# Protein content of human WHO grade 1 meningioma tissue (1 to 223 of 446)

Surgically resected grade 1 meningiomas, the benign, slow-growing tumours of the membranes around the brain, were homogenised whole and their proteins measured by label-free mass spectrometry. The tumours arise from arachnoid cap cells of the meninges, so the tissue holds tumour cells, fibrous extracellular matrix and blood vessels.

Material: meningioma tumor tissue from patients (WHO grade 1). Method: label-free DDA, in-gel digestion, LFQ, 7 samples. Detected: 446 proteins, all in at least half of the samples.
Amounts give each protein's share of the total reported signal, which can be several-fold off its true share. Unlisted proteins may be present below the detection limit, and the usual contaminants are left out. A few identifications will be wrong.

| Rank | Gene name | Name | Share (%) | Found in |
| --- | --- | --- | --- | --- |
| 1 | HBB | Hemoglobin subunit beta | 9.9 | 7/7 |
| 2 | VIM | Vimentin | 9.3 | 7/7 |
| 3 | ALB | Albumin | 5.7 | 7/7 |
| 4 | HBA1 | Hemoglobin subunit alpha | 4 | 7/7 |
| 5 | ACTG1/ACTB | Actin, cytoplasmic 2 | 3.4 | 7/7 |
| 6 | EEF1A1/EEF1A1P5/EEF1A2 | Elongation factor 1-alpha 1 | 2.7 | 7/7 |
| 7 | ANXA2/ANXA2P2 | Annexin A2 | 2.7 | 7/7 |
| 8 | S100A11 | Protein S100-A11 | 2.4 | 7/7 |
| 9 | ACTC1/ACTA1/ACTA2/… | Actin, alpha cardiac muscle 1 | 1.8 | 7/7 |
| 10 | H2BC21/H2BC3/H2BC17/… | Histone H2B type 2-E | 1.5 | 7/7 |
| 11 | TUBB4B | Tubulin beta-4B chain | 1.4 | 7/7 |
| 12 | TUBA1B | Tubulin alpha-1B chain | 1.4 | 7/7 |
| 13 | ATP5F1B | ATP synthase F(1) complex subunit beta, mitochondrial | 1.3 | 7/7 |
| 14 | GAPDH | Glyceraldehyde-3-phosphate dehydrogenase | 1.3 | 7/7 |
| 15 | H2AC14/H2AC12/H2AJ/… | Histone H2A type 1-J | 1.2 | 7/7 |
| 16 | OGN | Mimecan | 1 | 7/7 |
| 17 | CALM3/CALM2/CALM1 | Calmodulin-3 | 0.96 | 7/7 |
| 18 | ENO1 | Alpha-enolase | 0.95 | 7/7 |
| 19 | CALR | Calreticulin | 0.84 | 7/7 |
| 20 | ANXA5 | Annexin A5 | 0.79 | 7/7 |
| 21 | LDHA | L-lactate dehydrogenase A chain | 0.71 | 7/7 |
| 22 | GSN | Gelsolin | 0.7 | 7/7 |
| 23 | PKM | Pyruvate kinase PKM | 0.64 | 7/7 |
| 24 | CFL1/CFL2 | Cofilin-1 | 0.61 | 7/7 |
| 25 | H2AX/H2AC1/H2AC21 | Histone H2AX | 0.59 | 5/7 |
| 26 | GSTP1 | Glutathione S-transferase P | 0.58 | 7/7 |
| 27 | TUBB | Tubulin beta chain | 0.58 | 7/7 |
| 28 | DPYSL2 | Dihydropyrimidinase-related protein 2 | 0.58 | 7/7 |
| 29 | PGAM1 | Phosphoglycerate mutase 1 | 0.58 | 7/7 |
| 30 | S100A10 | Protein S100-A10 | 0.57 | 7/7 |
| 31 | ATP5F1A | ATP synthase F(1) complex subunit alpha, mitochondrial | 0.57 | 7/7 |
| 32 | PGK1 | Phosphoglycerate kinase 1 | 0.56 | 7/7 |
| 33 | FLNB | Filamin-B | 0.56 | 7/7 |
| 34 | H4C1 | Histone H4 | 0.53 | 7/7 |
| 35 | CUTA | Protein CutA | 0.51 | 7/7 |
| 36 | ENPP6 | Glycerophosphocholine cholinephosphodiesterase ENPP6 | 0.49 | 7/7 |
| 37 | DDAH2 | Putative hydrolase DDAH2 | 0.49 | 7/7 |
| 38 | SET/SETSIP | Protein SET | 0.48 | 7/7 |
| 39 | YWHAE | 14-3-3 protein epsilon | 0.48 | 7/7 |
| 40 | SPTAN1 | Spectrin alpha chain, non-erythrocytic 1 | 0.47 | 7/7 |
| 41 | MYH9 | Myosin-9 | 0.45 | 7/7 |
| 42 | PDIA3 | Protein disulfide-isomerase A3 | 0.42 | 7/7 |
| 43 | HSP90AB1 | Heat shock protein HSP 90-beta | 0.42 | 7/7 |
| 44 | HSPA8 | Heat shock cognate 71 kDa protein | 0.38 | 7/7 |
| 45 | COL6A3 | Collagen alpha-3(VI) chain | 0.36 | 6/7 |
| 46 | COL1A1 | Collagen alpha-1(I) chain | 0.36 | 7/7 |
| 47 | PPIA | Peptidyl-prolyl cis-trans isomerase A | 0.36 | 7/7 |
| 48 | ARF1/ARF3 | ADP-ribosylation factor 1 | 0.35 | 7/7 |
| 49 | HSPB1 | Heat shock protein beta-1 | 0.35 | 7/7 |
| 50 | TF | Serotransferrin | 0.35 | 7/7 |
| 51 | ANXA6 | Annexin A6 | 0.34 | 7/7 |
| 52 | IGLC3/IGLC2/IGLC6 | Immunoglobulin lambda constant 3 | 0.33 | 7/7 |
| 53 | PRDX2 | Peroxiredoxin-2 | 0.33 | 7/7 |
| 54 | IGHG1 | Immunoglobulin gamma-1 heavy chain | 0.32 | 7/7 |
| 55 | ADD1 | Alpha-adducin | 0.31 | 7/7 |
| 56 | CLTC | Clathrin heavy chain 1 | 0.3 | 7/7 |
| 57 | YWHAZ | 14-3-3 protein zeta/delta | 0.29 | 7/7 |
| 58 | LUM | Lumican | 0.28 | 6/7 |
| 59 | ADIRF | Adipogenesis regulatory factor | 0.28 | 7/7 |
| 60 | TLN1 | Talin-1 | 0.28 | 7/7 |
| 61 | TPM4 | Tropomyosin alpha-4 chain | 0.28 | 7/7 |
| 62 | SERPINH1 | Serpin H1 | 0.27 | 6/7 |
| 63 | ALDH2 | Aldehyde dehydrogenase, mitochondrial | 0.27 | 7/7 |
| 64 | TKT | Transketolase | 0.27 | 7/7 |
| 65 | HBD | Hemoglobin subunit delta | 0.27 | 7/7 |
| 66 | EEF2 | Elongation factor 2 | 0.27 | 7/7 |
| 67 | PRDX5 | Peroxiredoxin-5, mitochondrial | 0.27 | 7/7 |
| 68 | H3-3A/H3C15/H3-4/… | Histone H3.3 | 0.26 | 7/7 |
| 69 | GANAB | Neutral alpha-glucosidase AB | 0.26 | 7/7 |
| 70 | AHNAK | Neuroblast differentiation-associated protein AHNAK | 0.26 | 7/7 |
| 71 | ALDOA | Fructose-bisphosphate aldolase A | 0.25 | 7/7 |
| 72 | MYL6 | Myosin light polypeptide 6 | 0.25 | 7/7 |
| 73 | PEBP1 | Phosphatidylethanolamine-binding protein 1 | 0.25 | 7/7 |
| 74 | PSAP | Prosaposin | 0.25 | 6/7 |
| 75 | TPD52L2 | Tumor protein D54 | 0.24 | 7/7 |
| 76 | AKAP12 | A-kinase anchor protein 12 | 0.23 | 7/7 |
| 77 | ANXA1 | Annexin A1 | 0.23 | 7/7 |
| 78 | YWHAH | 14-3-3 protein eta | 0.23 | 5/7 |
| 79 | HNRNPK | Heterogeneous nuclear ribonucleoprotein K | 0.22 | 7/7 |
| 80 | HNRNPA2B1 | Heterogeneous nuclear ribonucleoproteins A2/B1 | 0.22 | 7/7 |
| 81 | ABCC12 | ATP-binding cassette sub-family C member 12 | 0.22 | 5/7 |
| 82 | TPI1 | Triosephosphate isomerase | 0.21 | 7/7 |
| 83 | GPI | Glucose-6-phosphate isomerase | 0.21 | 7/7 |
| 84 | APOA1 | Apolipoprotein A-I | 0.21 | 7/7 |
| 85 | PDIA6 | Protein disulfide-isomerase A6 | 0.21 | 7/7 |
| 86 | PDXK | Pyridoxal kinase | 0.21 | 7/7 |
| 87 | COX5A | Cytochrome c oxidase subunit 5A, mitochondrial | 0.2 | 5/7 |
| 88 | PRDX6 | Peroxiredoxin-6 | 0.2 | 7/7 |
| 89 | LMNA | Prelamin-A/C | 0.2 | 7/7 |
| 90 | IGKC | Immunoglobulin kappa constant | 0.2 | 7/7 |
| 91 | AK1 | Adenylate kinase isoenzyme 1 | 0.19 | 6/7 |
| 92 | UBA1 | Ubiquitin-like modifier-activating enzyme 1 | 0.19 | 7/7 |
| 93 | ETFA | Electron transfer flavoprotein subunit alpha, mitochondrial | 0.19 | 7/7 |
| 94 | PFN1 | Profilin-1 | 0.19 | 7/7 |
| 95 | CAP1 | Adenylyl cyclase-associated protein 1 | 0.18 | 6/7 |
| 96 | HSP90B1 | Endoplasmin | 0.18 | 7/7 |
| 97 | ALDH7A1 | Alpha-aminoadipic semialdehyde dehydrogenase | 0.18 | 7/7 |
| 98 | HSPA1B/HSPA1A | Heat shock 70 kDa protein 1B | 0.18 | 7/7 |
| 99 | TPP1 | Tripeptidyl-peptidase 1 | 0.18 | 6/7 |
| 100 | SPTBN1 | Spectrin beta chain, non-erythrocytic 1 | 0.18 | 7/7 |
| 101 | MIF | Macrophage migration inhibitory factor | 0.18 | 7/7 |
| 102 | HSPA5 | Endoplasmic reticulum chaperone BiP | 0.18 | 7/7 |
| 103 | YWHAB | 14-3-3 protein beta/alpha | 0.17 | 7/7 |
| 104 | YWHAG | 14-3-3 protein gamma | 0.17 | 7/7 |
| 105 | VCL | Vinculin | 0.17 | 7/7 |
| 106 | FN1 | Fibronectin | 0.17 | 7/7 |
| 107 | YWHAQ | 14-3-3 protein theta | 0.17 | 5/7 |
| 108 | HSPD1 | 60 kDa heat shock protein, mitochondrial | 0.17 | 7/7 |
| 109 | DSP | Desmoplakin | 0.16 | 7/7 |
| 110 | CAPNS1 | Calpain small subunit 1 | 0.16 | 7/7 |
| 111 | GC | Vitamin D-binding protein | 0.16 | 5/7 |
| 112 | HSP90AA1 | Heat shock protein HSP 90-alpha | 0.16 | 7/7 |
| 113 | ASS1 | Argininosuccinate synthase | 0.16 | 7/7 |
| 114 | LGALS1 | Galectin-1 | 0.16 | 7/7 |
| 115 | HNRNPU | Heterogeneous nuclear ribonucleoprotein U | 0.15 | 7/7 |
| 116 | ATP1A1 | Sodium/potassium-transporting ATPase subunit alpha-1 | 0.15 | 7/7 |
| 117 | PARK7 | Parkinson disease protein 7 | 0.15 | 7/7 |
| 118 | NPM1 | Nucleophosmin | 0.15 | 7/7 |
| 119 | H1-2/H1-4/H1-3 | Histone H1.2 | 0.15 | 7/7 |
| 120 | CRABP1 | Cellular retinoic acid-binding protein 1 | 0.14 | 5/7 |
| 121 | GDI2 | Rab GDP dissociation inhibitor beta | 0.14 | 7/7 |
| 122 | MSN | Moesin | 0.14 | 7/7 |
| 123 | FGA | Fibrinogen alpha chain | 0.13 | 6/7 |
| 124 | LDHB | L-lactate dehydrogenase B chain | 0.13 | 7/7 |
| 125 | COL6A2 | Collagen alpha-2(VI) chain | 0.13 | 7/7 |
| 126 | EIF4A1/EIF4A2 | Eukaryotic initiation factor 4A-I | 0.13 | 7/7 |
| 127 | ARHGDIA | Rho GDP-dissociation inhibitor 1 | 0.13 | 7/7 |
| 128 | VCP | Transitional endoplasmic reticulum ATPase | 0.13 | 7/7 |
| 129 | P4HB | Protein disulfide-isomerase | 0.13 | 7/7 |
| 130 | PLEC | Plectin | 0.13 | 7/7 |
| 131 | ADD3 | Gamma-adducin | 0.12 | 7/7 |
| 132 | MDH1 | Malate dehydrogenase, cytoplasmic | 0.12 | 7/7 |
| 133 | TUBB2B/TUBB2A | Tubulin beta-2B chain | 0.12 | 7/7 |
| 134 | NME2 | Nucleoside diphosphate kinase B | 0.12 | 7/7 |
| 135 | ENO2 | Gamma-enolase | 0.12 | 4/7 |
| 136 | RPLP2 | Large ribosomal subunit protein P2 | 0.11 | 7/7 |
| 137 | COL6A1 | Collagen alpha-1(VI) chain | 0.11 | 7/7 |
| 138 | GDI1 | Rab GDP dissociation inhibitor alpha | 0.11 | 7/7 |
| 139 | CANX | Calnexin | 0.11 | 7/7 |
| 140 | EPB41L2 | Band 4.1-like protein 2 | 0.11 | 7/7 |
| 141 | SELENBP1 | Methanethiol oxidase | 0.11 | 7/7 |
| 142 | CAPN2 | Calpain-2 catalytic subunit | 0.11 | 7/7 |
| 143 | EEF1G | Elongation factor 1-gamma | 0.1 | 7/7 |
| 144 | EFEMP1 | EGF-containing fibulin-like extracellular matrix protein 1 | 0.1 | 4/7 |
| 145 | TMSB4X | Thymosin beta-4 | 0.1 | 7/7 |
| 146 | HSD17B10 | 3-hydroxyacyl-CoA dehydrogenase type-2 | 0.1 | 7/7 |
| 147 | GNB2 | Guanine nucleotide-binding protein G(I)/G(S)/G(T) subunit beta-2 | 0.1 | 7/7 |
| 148 | CCT5 | T-complex protein 1 subunit epsilon | 0.099 | 4/7 |
| 149 | SERPINA1 | Alpha-1-antitrypsin | 0.098 | 7/7 |
| 150 | EZR | Ezrin | 0.097 | 6/7 |
| 151 | FGG | Fibrinogen gamma chain | 0.094 | 7/7 |
| 152 | TAGLN | Transgelin | 0.094 | 7/7 |
| 153 | SOD1 | Superoxide dismutase [Cu-Zn] | 0.094 | 7/7 |
| 154 | TUBA1A/TUBA3D/TUBA3C/… | Tubulin alpha-1A chain | 0.093 | 7/7 |
| 155 | PRDX1 | Peroxiredoxin-1 | 0.092 | 7/7 |
| 156 | CS | Citrate synthase, mitochondrial | 0.092 | 5/7 |
| 157 | NCL | Nucleolin | 0.092 | 7/7 |
| 158 | HNRNPD | Heterogeneous nuclear ribonucleoprotein D0 | 0.092 | 7/7 |
| 159 | ACTN4 | Alpha-actinin-4 | 0.09 | 7/7 |
| 160 | NDRG1 | Protein NDRG1 | 0.089 | 7/7 |
| 161 | PPIB | Peptidyl-prolyl cis-trans isomerase B | 0.088 | 7/7 |
| 162 | TUBB6 | Tubulin beta-6 chain | 0.088 | 7/7 |
| 163 | CLIC1 | Chloride intracellular channel protein 1 | 0.085 | 7/7 |
| 164 | ANXA4 | Annexin A4 | 0.084 | 7/7 |
| 165 | IGHA1 | Immunoglobulin heavy constant alpha 1 | 0.082 | 6/7 |
| 166 | ACAT1 | Acetyl-CoA acetyltransferase, mitochondrial | 0.08 | 7/7 |
| 167 | CLU | Clusterin | 0.079 | 7/7 |
| 168 | MYL12A/MYL12B/MYL9 | Myosin regulatory light chain 12A | 0.078 | 7/7 |
| 169 | SUB1 | Activated RNA polymerase II transcriptional coactivator p15 | 0.077 | 6/7 |
| 170 | LMNB2 | Lamin-B2 | 0.077 | 6/7 |
| 171 | RPN1 | Dolichyl-diphosphooligosaccharide--protein glycosyltransferase subunit 1 | 0.077 | 6/7 |
| 172 | RPS7 | Small ribosomal subunit protein eS7 | 0.077 | 7/7 |
| 173 | SLC25A6 | ADP/ATP translocase 3 | 0.075 | 7/7 |
| 174 | C3 | Complement C3 | 0.073 | 7/7 |
| 175 | CAPZB | F-actin-capping protein subunit beta | 0.073 | 7/7 |
| 176 | ALCAM | CD166 antigen | 0.073 | 7/7 |
| 177 | TAGLN2 | Transgelin-2 | 0.072 | 7/7 |
| 178 | ACTR3 | Actin-related protein 3 | 0.072 | 6/7 |
| 179 | RAN | GTP-binding nuclear protein Ran | 0.071 | 7/7 |
| 180 | ALDOC | Fructose-bisphosphate aldolase C | 0.071 | 7/7 |
| 181 | HSPE1 | 10 kDa heat shock protein, mitochondrial | 0.071 | 7/7 |
| 182 | HADHA | Trifunctional enzyme subunit alpha, mitochondrial | 0.07 | 7/7 |
| 183 | HSPA9 | Stress-70 protein, mitochondrial | 0.069 | 7/7 |
| 184 | HPX | Hemopexin | 0.068 | 7/7 |
| 185 | CAPZA1 | F-actin-capping protein subunit alpha-1 | 0.066 | 7/7 |
| 186 | PGRMC1 | Membrane-associated progesterone receptor component 1 | 0.066 | 6/7 |
| 187 | RBP1 | Retinol-binding protein 1 | 0.065 | 6/7 |
| 188 | DPYSL3 | Dihydropyrimidinase-related protein 3 | 0.065 | 6/7 |
| 189 | ATP5F1C | ATP synthase F(1) complex subunit gamma, mitochondrial | 0.064 | 6/7 |
| 190 | LMNB1 | Lamin-B1 | 0.062 | 6/7 |
| 191 | SH3BGRL3 | SH3 domain-binding glutamic acid-rich-like protein 3 | 0.062 | 5/7 |
| 192 | KCTD12 | BTB/POZ domain-containing protein KCTD12 | 0.062 | 6/7 |
| 193 | GLO1 | Lactoylglutathione lyase | 0.061 | 7/7 |
| 194 | SRSF1 | Serine/arginine-rich splicing factor 1 | 0.06 | 7/7 |
| 195 | CA1 | Carbonic anhydrase 1 | 0.06 | 6/7 |
| 196 | HNRNPA1 | Heterogeneous nuclear ribonucleoprotein A1 | 0.06 | 7/7 |
| 197 | RPSA/RPSA2 | Small ribosomal subunit protein uS2 | 0.06 | 7/7 |
| 198 | SRSF3 | Serine/arginine-rich splicing factor 3 | 0.059 | 7/7 |
| 199 | ATP5F1D | ATP synthase F(1) complex subunit delta, mitochondrial | 0.059 | 6/7 |
| 200 | SH3BGRL | Adapter SH3BGRL | 0.059 | 7/7 |
| 201 | ORM1 | Alpha-1-acid glycoprotein 1 | 0.059 | 7/7 |
| 202 | BLVRB | Flavin reductase (NADPH) | 0.058 | 6/7 |
| 203 | APOE | Apolipoprotein E | 0.057 | 6/7 |
| 204 | IGHG4 | Immunoglobulin heavy constant gamma 4 | 0.057 | 4/7 |
| 205 | ECH1 | Delta(3,5)-Delta(2,4)-dienoyl-CoA isomerase, mitochondrial | 0.057 | 5/7 |
| 206 | PGM1 | Phosphoglucomutase-1 | 0.056 | 4/7 |
| 207 | ANXA3 | Annexin A3 | 0.055 | 6/7 |
| 208 | HNRNPC/HNRNPCL4/HNRNPCL1/… | Heterogeneous nuclear ribonucleoproteins C1/C2 | 0.054 | 7/7 |
| 209 | FLNA | Filamin-A | 0.054 | 7/7 |
| 210 | CRABP2 | Cellular retinoic acid-binding protein 2 | 0.054 | 7/7 |
| 211 | SEPTIN2 | Septin-2 | 0.054 | 7/7 |
| 212 | CAPZA2 | F-actin-capping protein subunit alpha-2 | 0.053 | 7/7 |
| 213 | ISYNA1 | Inositol-3-phosphate synthase 1 | 0.053 | 7/7 |
| 214 | FBLN1 | Fibulin-1 | 0.052 | 5/7 |
| 215 | PSMC4 | 26S proteasome regulatory subunit 6B | 0.052 | 4/7 |
| 216 | SDHA | Succinate dehydrogenase [ubiquinone] flavoprotein subunit, mitochondrial | 0.052 | 5/7 |
| 217 | AKR1B1 | Aldo-keto reductase family 1 member B1 | 0.051 | 6/7 |
| 218 | MDH2 | Malate dehydrogenase, mitochondrial | 0.051 | 7/7 |
| 219 | RNH1 | Ribonuclease inhibitor | 0.051 | 7/7 |
| 220 | PRKCSH | Glucosidase 2 subunit beta | 0.051 | 7/7 |
| 221 | BGN | Biglycan | 0.05 | 6/7 |
| 222 | SEPTIN7 | Septin-7 | 0.05 | 7/7 |
| 223 | IGHG2 | Immunoglobulin heavy constant gamma 2 | 0.05 | 4/7 |

Vimentin, the intermediate filament typical of meningothelial cells, sits near the top alongside annexins, S100 proteins, actins and glycolytic enzymes. Haemoglobin, albumin and transferrin are also among the most abundant proteins, reflecting blood trapped in the resected tissue. Matrix proteins such as mimecan and collagens I and VI point to the fibrous stroma of these tumours.